Mandelic acid

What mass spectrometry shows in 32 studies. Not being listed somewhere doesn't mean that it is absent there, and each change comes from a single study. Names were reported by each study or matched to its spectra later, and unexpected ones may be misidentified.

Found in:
- urine (Homo sapiens): 6 studies
- blood plasma (Homo sapiens): 5 studies
- blood serum (Homo sapiens): 4 studies
- feces (Homo sapiens): 4 studies
- blood plasma (Mus musculus): 3 studies
- feces (Mus musculus): 2 studies
- thyroid (Homo sapiens): 1 study
- liver (Macaca fascicularis): 1 study
- blood serum (Macaca fascicularis): 1 study
- hepatic portal vein serum (Macaca fascicularis): 1 study
- gastrocnemius muscle (Mus musculus): 1 study
- cerebrospinal fluid (Mus musculus): 1 study
- liver (Mus musculus): 1 study
- feces (Mus musculus with Limosilactobacillus reuteri): 1 study
- fruit (Prunus armeniaca): 1 study
- amniotic fluid (Rattus norvegicus): 1 study
- urine (Rattus norvegicus): 1 study
- feces (microbial community with Homo sapiens): 1 study

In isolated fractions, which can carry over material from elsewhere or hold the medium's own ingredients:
- BeWo cells, culture medium (Homo sapiens): 1 study

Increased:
- GHR knockout vs wild type [plasma of fasted young adult male mice of the global GHR knockout line]: quantified only in M GHRKO (n=6)
- day 9 (after antibiotics and bowel purge) vs baseline, on omnivore diet [blood plasma of healthy adult volunteers]: 1.9x (n=10)
- Crohn disease vs healthy controls [feces of adult humans]: 4.8x (n=16)
- specific-pathogen-free microbiota vs germ-free [feces of adult C57BL/6 mice]: 3.1x (n=6)